# thumpd3 (THUMP domain-containing protein 3) in Danio rerio

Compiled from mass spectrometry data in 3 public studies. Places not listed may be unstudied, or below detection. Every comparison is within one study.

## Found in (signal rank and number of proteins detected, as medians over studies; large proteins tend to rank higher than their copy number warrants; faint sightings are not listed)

PAC2 cells	#2500 of 6400 (1 study)
sperm	#3200 of 4700 (1 study)
larval trunk	#4200 of 6800 (1 study)

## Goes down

zebrafish PAC2 embryonic cell line cultured cells; day 28 (late stationary phase) vs day 4 (early exponential phase): 1.9x (n=3)
zebrafish PAC2 embryonic cell line cultured cells; day 18 (early stationary phase) vs day 7 (mid-exponential phase): 1.5x (n=3)